== PA 18:1_18:2 ==

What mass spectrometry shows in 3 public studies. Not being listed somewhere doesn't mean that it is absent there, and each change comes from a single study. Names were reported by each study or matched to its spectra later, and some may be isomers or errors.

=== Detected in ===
  latex (Hevea brasiliensis)  1 study
  latex (Hevea guianensis)  1 study
  latex (Hevea pauciflora)  1 study
  latex (Hevea spruceana)  1 study
  tongue (Homo sapiens)  1 study
  liver (Mus musculus)  1 study